# 4-Quinolinecarboxylic acid

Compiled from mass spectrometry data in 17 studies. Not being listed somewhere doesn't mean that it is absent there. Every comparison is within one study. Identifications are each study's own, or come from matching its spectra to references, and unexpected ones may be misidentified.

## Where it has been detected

blood plasma (Homo sapiens) | 4 studies
urine (Homo sapiens) | 3 studies
uterine fluid (Bos taurus) | 1 study
pancreas (Homo sapiens) | 1 study
blood (Homo sapiens) | 1 study
urine (Mus musculus with Anaerostipes sp.) | 1 study
urine (Mus musculus with Citrobacter portucalensis) | 1 study
hypothalamus neurons (Mus musculus) | 1 study
blood plasma (Mus musculus) | 1 study
lung tumor-derived cell lines (Mus musculus) | 1 study
rumen fluid (Ovis aries) | 1 study
amniotic fluid (Rattus norvegicus) | 1 study

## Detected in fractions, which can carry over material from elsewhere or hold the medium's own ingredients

culture medium (Mus musculus) | 1 study

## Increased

PolG D256A mutant vs wild-type PolG tumor-derived cell lines [culture medium conditioned by mouse non-small-cell lung cancer tumor-derived cell lines]: 1.7-fold (n=4)